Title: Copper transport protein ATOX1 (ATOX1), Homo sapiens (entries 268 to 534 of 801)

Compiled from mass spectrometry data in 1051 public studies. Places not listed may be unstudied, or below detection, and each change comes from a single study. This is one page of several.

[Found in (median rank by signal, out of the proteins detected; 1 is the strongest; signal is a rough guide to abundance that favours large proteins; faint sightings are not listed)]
• right atrium — #1500 of 5200 (2 studies, 1200 to 1700)
• N/TERT keratinocytes — #1400 of 4700 (1 study)
• pluripotent stem cell-derived neurons — #1300 of 4100 (1 study)
• AsPC-1 cells — #1100 of 3200 (2 studies, 990 to 1300)
• neutrophils — #1100 of 2800 (3 studies, 630 to 1800)
• articular chondrocytes — #1700 of 7200 (1 study)
• adrenal medulla — #1000 of 2400 (1 study)
• HEK293 cells — #1600 of 6000 (36 studies, middle half 1000 to 2400)
• RD cells — #1800 of 7700 (2 studies, 770 to 2800)
• Mast97 cells — #1900 of 8700 (1 study)
• HPNE cells — #1400 of 4900 (1 study)
• urine — #970 of 2200 (3 studies, 680 to 1100)
• THP-1 macrophages — #1300 of 4000 (10 studies, middle half 830 to 1600)
• P12-ICHIKAWA cells — #1200 of 3300 (1 study)
• epidermis — #660 of 1000 (1 study)
• epithelial cells — #1100 of 2900 (1 study)
• JeKo-1 cells — #1500 of 5500 (1 study)
• iPSC-derived cardiomyocytes — #1600 of 6200 (5 studies, 1100 to 2700)
• Huh7 cells (Homo sapiens with Severe acute respiratory syndrome coronavirus 2) — #1600 of 5900 (2 studies, 990 to 2200)
• OVCAR-3 cells — #1800 of 7300 (3 studies, 390 to 2300)
• HEK293A cells — #1400 of 4400 (1 study)
• SCaBER cells — #1600 of 5400 (1 study)
• luminal progenitor cells — #1600 of 5800 (1 study)
• JJN-3 cells — #2000 of 8400 (1 study)
• HPAC cells — #1400 of 4300 (2 studies)
• tumor — #1700 of 6200 (1 study)
• LOUCY cells — #1300 of 3600 (1 study)
• Ishikawa cells — #1400 of 3900 (1 study)
• adipose-derived stem cells — #1200 of 3100 (1 study)
• nasal secretions — #810 of 1400 (1 study)
• LNCaP cells — #1700 of 6100 (6 studies, 660 to 3000)
• esophagus — #1700 of 5800 (3 studies, 1200 to 1900)
• 293T cells — #1600 of 5400 (2 studies, 1300 to 2000)
• tumor-associated macrophages — #1500 of 4700 (2 studies, 1400 to 1600)
• colon — #1500 of 4800 (3 studies, 1300 to 1700)
• ileum — #1300 of 3500 (1 study)
• HMC3 cells — #2000 of 8100 (2 studies, 1600 to 2400)
• MIA PaCa-2 cells — #1600 of 5200 (11 studies, middle half 1100 to 2300)
• 293T cells (Homo sapiens with Severe acute respiratory syndrome coronavirus 2) — #1900 of 7600 (1 study)
• iPS cells — #1800 of 6600 (2 studies, 1500 to 2100)
• pericytes (Homo sapiens with Human immunodeficiency virus 1 with Severe acute respiratory syndrome coronavirus 2) — #1800 of 6500 (1 study)
• ovarian tumor — #1900 of 7300 (3 studies, 420 to 2000)
• Mono-Mac-6 cells — #1700 of 6000 (1 study)
• HSB-2 cells — #1300 of 3300 (1 study)
• keratinocytes — #1500 of 4200 (5 studies, 610 to 2400)
• HPB-ALL cells — #1300 of 3200 (1 study)
• CaOV3 cells — #1600 of 5000 (1 study)
• HEK293 Flp-In cells — #2100 of 8400 (1 study)
• 3D intestinal model (Homo sapiens with Entamoeba histolytica) — #790 of 1200 (1 study)
• coronary artery endothelial cells — #1400 of 3900 (4 studies, 620 to 1500)
• Huh7 cells — #2000 of 7500 (8 studies, middle half 1600 to 3400)
• endometrium — #1400 of 4000 (1 study)
• HPDE cells — #1100 of 2500 (1 study)
• NCH82 cells — #1200 of 2600 (1 study)
• Flp-In 293 cells — #2000 of 7700 (1 study)
• liver metastasis — #1900 of 7000 (1 study)
• 3D intestinal model — #750 of 1100 (1 study)
• SK-N-BE(2) cells — #1900 of 6600 (2 studies, 880 to 2800)
• U1 cells (Homo sapiens with Human immunodeficiency virus 1) — #1800 of 6400 (1 study)
• iPSC-derived podocytes — #1300 of 3400 (1 study)
• stem cell-derived islets — #1600 of 4700 (1 study)
• gingival fibroblasts (Homo sapiens with Human alphaherpesvirus 1) — #1700 of 5200 (1 study)
• Huh-7 Lunet cells — #1200 of 2700 (1 study)
• white matter — #1400 of 3600 (3 studies, 1100 to 2200)
• pluripotent stem cells — #1700 of 5600 (1 study)
• ALL-SIL cells — #1300 of 3300 (1 study)
• SW480 cells — #1900 of 6500 (7 studies, 360 to 3500)
• MDA-MB-231 cells — #1500 of 4100 (29 studies, middle half 920 to 2000)
• NCI-H2030 cells — #1800 of 6200 (1 study)
• prefrontal cortex — #1700 of 5100 (2 studies, 470 to 2900)
• MOLM-13 cells — #2000 of 7600 (2 studies, 1900 to 2200)
• hippocampal graft (Homo sapiens with Mus musculus) — #2100 of 7600 (1 study)
• kidney — #1400 of 3400 (4 studies, 860 to 2500)
• neuroblastoma cells — #1500 of 3800 (1 study)
• HepG2 cells — #1900 of 6200 (17 studies, middle half 1200 to 3200)
• CD34+ hematopoietic stem/progenitor cells — #2000 of 7000 (1 study)
• T-ALL cells — #1600 of 4800 (2 studies, 940 to 2300)
• 143B cells — #1600 of 4500 (1 study)
• motor cortex — #1300 of 3000 (1 study)
• prostate tumor orthograft (Homo sapiens with Mus musculus) — #1200 of 2700 (1 study)
• HD-MB03 cells — #1600 of 4300 (2 studies, 450 to 2700)
• iPSC-derived microglia — #1600 of 4800 (4 studies, 420 to 2000)
• cerebellar cortex — #920 of 1500 (1 study)
• cytotrophoblast progenitor cells — #1300 of 2900 (1 study)
• bladder cancer cell lines — #1700 of 4900 (1 study)
• Kasumi-1 cells — #1600 of 4500 (3 studies, 1500 to 1800)
• PEER cells — #1400 of 3400 (1 study)
• uterine fluid — #1200 of 2400 (1 study)
• PSN1 cells — #2300 of 8900 (1 study)
• MOLT-16 cells — #1400 of 3400 (1 study)
• H4 cells — #1700 of 5100 (1 study)
• T24 cells — #1900 of 5700 (3 studies, 190 to 2600)
• medulloblastoma — #2200 of 7700 (2 studies, 1900 to 2400)
• K562 cells — #1900 of 6100 (19 studies, middle half 1400 to 3000)
• EOL-1 cells — #1900 of 5900 (1 study)
• H9 embryonic stem cells — #1700 of 4600 (1 study)
• internal thoracic artery endothelial cells — #1400 of 3000 (1 study)
• Calu-3 cells (Homo sapiens with Severe acute respiratory syndrome coronavirus 2) — #2100 of 7400 (4 studies, 1200 to 3500)
• A549 cells — #2000 of 6200 (27 studies, middle half 1200 to 2700)
• CuFi-5 cells — #1500 of 3700 (1 study)
• granulosa cells — #1600 of 4000 (4 studies, 1200 to 2300)
• iPSC-derived astrocytes (Homo sapiens with JC polyomavirus) — #2200 of 7600 (1 study)
• amnion — #1100 of 2100 (1 study)
• HFFF-TERT fibroblasts (Homo sapiens with Human betaherpesvirus 5) — #2200 of 7800 (1 study)
• RPE1 cells — #1500 of 3800 (4 studies, 1000 to 3100)
• PNT1A cells — #1800 of 5300 (1 study)
• ACH-3P cells — #1300 of 2600 (1 study)
• B-ALL cells — #1100 of 1800 (1 study)
• 22Rv1 cells — #1800 of 5200 (7 studies, 1300 to 3500)
• skeletal muscle myotubes — #1500 of 3400 (2 studies, 980 to 2000)
• myotubes — #1200 of 2300 (2 studies, 700 to 1800)
• DKFZ-BT66 cells — #1900 of 5700 (1 study)
• iPSC-derived midbrain progenitor cells — #2100 of 6700 (1 study)
• HFFF-TERT fibroblasts (Homo sapiens with human cytomegalovirus) — #2200 of 7300 (1 study)
• foreskin fibroblasts — #1800 of 5100 (2 studies, 1200 to 2500)
• HSC-6 cells — #1500 of 3200 (1 study)
• patient-derived glioblastoma cells — #1700 of 4100 (1 study)
• A549 cells (Homo sapiens with Influenza A virus) — #2400 of 8600 (3 studies, 1500 to 5400)
• carotid artery — #1200 of 2200 (1 study)
• retina — #1700 of 4100 (2 studies, 1500 to 1900)
• OE33 cells — #1800 of 4600 (2 studies, 1100 to 2400)
• OKF6/TERT1 cells — #1700 of 4100 (1 study)
• HUVEC — #2100 of 6500 (5 studies, 870 to 3200)
• peripheral blood mononuclear cells — #2100 of 6300 (3 studies, 760 to 3600)
• epidermal keratinocytes — #1300 of 2600 (2 studies, 750 to 1900)
• ERα-CALUX cells — #1800 of 4700 (1 study)
• MM6 cells — #2000 of 5900 (1 study)
• MRC-5 cells — #1300 of 2400 (2 studies, 880 to 1700)
• brainstem organoids — #1400 of 3000 (1 study)
• ME-1 cells — #2000 of 5800 (1 study)
• cerebral organoids — #2100 of 6500 (6 studies, 1200 to 3000)
• premotor cortex — #1600 of 3700 (1 study)
• melanoma — #2300 of 7300 (3 studies, 480 to 4600)
• interventricular septum — #1900 of 5400 (1 study)
• colorectal tumor — #1700 of 4000 (3 studies, 1600 to 2000)
• neural stem cell spheroids — #1400 of 2600 (1 study)
• LM3 cells — #1900 of 5300 (1 study)
• adipocytes — #1500 of 3000 (1 study)
• endothelial cells — #1800 of 4300 (1 study)
• iPSC-derived neurons — #2200 of 6600 (3 studies, 340 to 3900)
• trophoblast stem cells — #1900 of 5200 (2 studies, 1600 to 2200)
• induced neurons — #2200 of 6700 (4 studies, 1300 to 3800)
• HaCaT cells (Homo sapiens with Human alphaherpesvirus 1) — #2000 of 5800 (1 study)
• medulloblastoma tumor — #2500 of 8300 (1 study)
• frontal cortex — #1700 of 3900 (4 studies, 1000 to 2300)
• ARPE-19 cells — #2200 of 6600 (2 studies, 1200 to 3200)
• Expi293F cells — #1600 of 3400 (1 study)
• MOLT-4 cells — #2100 of 6100 (1 study)
• NBL-S cells — #1700 of 3900 (1 study)
• T cells — #1600 of 3300 (4 studies, 1100 to 2200)
• heart left ventricle — #2000 of 5500 (3 studies, 1800 to 2200)
• IMR-32 cells — #1500 of 3200 (1 study)
• SUIT-2 cells — #1300 of 2300 (2 studies, 1200 to 1400)
• JSQ-3 cells — #1600 of 3300 (1 study)
• mural thrombus — #1100 of 1700 (1 study)
• alveolar type 2 epithelial cells — #1400 of 2600 (1 study)
• brain microvascular endothelial cells — #1900 of 4900 (5 studies, 1100 to 2200)
• C-28/I2 cells — #1700 of 3800 (1 study)
• CFPAC-1 cells — #1300 of 2200 (2 studies, 1200 to 1400)
• bone marrow leukemic blasts — #1300 of 2200 (1 study)
• activated CD4+ T cells — #1600 of 3400 (1 study)
• 2102Ep cells — #1600 of 3200 (1 study)
• induced regulatory T cells — #1600 of 3500 (1 study)
• PL-21 cells — #2100 of 5700 (1 study)
• chronic lymphocytic leukemia cells — #1700 of 3800 (3 studies, 990 to 1800)
• KARPAS-45 cells — #1600 of 3400 (1 study)
• Burkitt lymphoma tumor — #1900 of 4900 (1 study)
• GSC456 glioblastoma stem cells — #2300 of 7000 (1 study)
• thymus — #1600 of 3100 (1 study)
• gastric cancer cell lines — #2400 of 7500 (1 study)
• A431/CCKBR cells — #1700 of 3500 (1 study)
• liver — #2000 of 4800 (12 studies, middle half 1400 to 2700)
• LS1034 cells — #2500 of 7900 (1 study)
• temporal lobe — #1700 of 3800 (1 study)
• induced pluripotent stem cells — #2500 of 7700 (15 studies, middle half 1700 to 3600)
• vertebra — #2200 of 5700 (1 study)
• SaOS-2 cells — #2100 of 5400 (2 studies, 1900 to 2300)
• embryonic stem cells — #2600 of 8100 (4 studies, 440 to 4300)
• skeletal muscle — #1400 of 2400 (8 studies, middle half 1200 to 2000)
• PEO1 cells — #2300 of 6300 (1 study)
• platelets — #1700 of 3500 (4 studies, 1200 to 2300)
• stem cell-derived cerebral organoids — #2200 of 5600 (1 study)
• HCA2 fibroblasts — #1300 of 2000 (1 study)
• colon goblet cells — #2400 of 6800 (1 study)
• HT-1080 cells — #2600 of 8200 (3 studies, 260 to 2800)
• cerebral cortex — #2200 of 5500 (4 studies, 1900 to 2300)
• prostate — #2000 of 4700 (2 studies, 1300 to 2700)
• hepatocytes — #1800 of 3800 (6 studies, 680 to 2700)
• kidney tubular epithelial cells — #2800 of 9200 (1 study)
• liver spheroids — #2300 of 5900 (1 study)
• ReN-derived astrocytes — #1400 of 2300 (1 study)
• Ewing sarcoma xenograft tumors (Homo sapiens with Mus musculus) — #2200 of 5600 (1 study)
• naive T cells — #2200 of 5400 (1 study)
• HCT116 cells — #2300 of 5700 (26 studies, middle half 1800 to 2800)
• OVCAR-8 cells — #2400 of 6300 (2 studies, 1200 to 3500)
• THP-1 cells (Homo sapiens with Semliki Forest virus) — #2100 of 4900 (1 study)
• AML cells — #2300 of 6000 (3 studies, 1100 to 2900)
• choroid plexus organoids — #2400 of 6300 (1 study)
• hepatic progenitor cells — #1800 of 3400 (1 study)
• NIH:OVCAR-3 cells — #2100 of 4900 (1 study)
• HAP1 cells — #2500 of 7000 (9 studies, middle half 1900 to 3600)
• dermal lymphatic endothelial cells — #2100 of 4600 (1 study)
• brain — #2200 of 5100 (3 studies, 1500 to 3600)
• UMRC-2 cells — #1500 of 2400 (1 study)
• substantia nigra — #2100 of 4800 (3 studies, 410 to 2700)
• skull — #2200 of 5100 (1 study)
• induced hepatocytes — #2300 of 5900 (1 study)
• SK-N-SH cells (Homo sapiens with Japanese encephalitis virus) — #1700 of 3200 (1 study)
• Calu-3 cells — #2700 of 7400 (2 studies, 2300 to 3000)
• skin — #1900 of 3600 (8 studies, middle half 1500 to 2100)
• OCI cells — #1700 of 2900 (1 study)
• valve interstitial cells — #2700 of 7600 (1 study)
• TT cells — #2800 of 8100 (1 study)
• colon mucosa — #1900 of 3700 (4 studies, 1700 to 2500)
• HSMM-C3 cells — #2000 of 4100 (1 study)
• AGS cells — #2300 of 5300 (3 studies, 1900 to 2500)
• HEL92.1.7 cells — #2400 of 5800 (1 study)
• HFF-1 cells (Homo sapiens with Human betaherpesvirus 5) — #2200 of 5100 (1 study)
• SK-N-SH cells (Homo sapiens with West Nile virus) — #1800 of 3200 (1 study)
• intrahepatic cholangiocarcinoma cell lines — #1600 of 2700 (1 study)
• BxPC-3 cells — #1800 of 3300 (3 studies, 1000 to 1800)
• C1R cells — #1500 of 2200 (1 study)
• Caco-2 cells (Homo sapiens with Severe acute respiratory syndrome coronavirus 2) — #2300 of 5200 (3 studies, 650 to 2400)
• cultured breast cell line — #2700 of 6900 (1 study)
• HFFF-TERT fibroblasts — #2700 of 6900 (2 studies, 2400 to 2900)
• U937 cells — #2300 of 5400 (6 studies, 1100 to 4200)
• retinal pigment epithelium — #2700 of 7100 (1 study)
• HFE145 cells — #1600 of 2400 (1 study)
• colon submucosa/wall — #1800 of 3000 (1 study)
• HL-60 cells — #2400 of 5700 (3 studies, 1800 to 4000)
• breast tumor — #2100 of 4400 (6 studies, 980 to 3800)
• Tig120 fibroblasts — #1900 of 3500 (1 study)
• blood neutrophils — #2000 of 4000 (5 studies, 1400 to 3200)
• SW620 cells — #2600 of 6500 (3 studies, 1100 to 3000)
• myocardium — #2500 of 6000 (1 study)
• GP2d cells — #2600 of 6200 (1 study)
• olfactory bulb — #1900 of 3300 (1 study)
• IGROV1 cells — #2300 of 5200 (1 study)
• UT-7 cells — #2500 of 5900 (1 study)
• HFFF-TERT fibroblasts (Homo sapiens with Vaccinia virus) — #2700 of 6900 (2 studies, 2500 to 3000)
• SK-N-SH cells — #1900 of 3300 (1 study)
• urothelial cells — #2900 of 7500 (1 study)
• primary hepatocytes — #1900 of 3300 (2 studies, 790 to 3000)
• SCC61 cells — #1900 of 3300 (1 study)
• iris — #1700 of 2800 (1 study)
• ovarian clear cell carcinoma cells — #2600 of 6100 (1 study)
• pancreas — #2600 of 6300 (2 studies, 2200 to 3000)
• SQ20B cells — #1900 of 3200 (1 study)
• HEL cells — #2500 of 5500 (1 study)
• ML-2 cells — #2600 of 5800 (1 study)
• fibroblasts (Homo sapiens with human cytomegalovirus) — #2700 of 6600 (1 study)
• pericytes — #2700 of 6500 (1 study)
• PeTa cells — #2000 of 3700 (1 study)
• MCF7 and T47D cells — #2900 of 7400 (1 study)
• KG-1a cells — #2600 of 6000 (1 study)
• dental plaque (microbial community with Homo sapiens) — #1700 of 2500 (1 study)
• brown adipocytes — #1900 of 3100 (1 study)
• cardiac microtissue — #1900 of 3300 (1 study)
• cancer cell lines — #2800 of 6900 (2 studies, 1800 to 3800)
• urothelial cells (Homo sapiens with BK polyomavirus) — #2900 of 7500 (1 study)
• lung tumor — #2300 of 4700 (5 studies, 2000 to 4500)
• Hs 578T cells — #2500 of 5500 (1 study)
• U251 cells — #2800 of 6600 (2 studies, 1200 to 4300)
• synovial membrane — #2900 of 7000 (1 study)
• 1BR3-hTERT cells — #2900 of 7400 (1 study)
• PC-3 and PC-3M cells — #1800 of 2600 (1 study)
• iPSC-derived astrocytes — #2900 of 6800 (4 studies, 2100 to 4200)